GLYMA_08G252600 – Auxin transport protein BIG in Glycine max [A0A368UHY2]

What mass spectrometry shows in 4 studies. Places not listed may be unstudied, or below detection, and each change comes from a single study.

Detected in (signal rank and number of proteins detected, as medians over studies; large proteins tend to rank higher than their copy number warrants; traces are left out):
root | rank 1400 of 5500 (1 study)
seed | rank 2300 of 3500 (1 study)
alternative protein food | rank 2700 of 4300 (1 study)
leaf | rank 4100 of 7200 (1 study)

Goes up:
flooding (2 days) vs non-flooded, in wild type [roots including hypocotyl of 4-day-old soybean seedlings, cultivar Enrei]: 1.5× (n=3)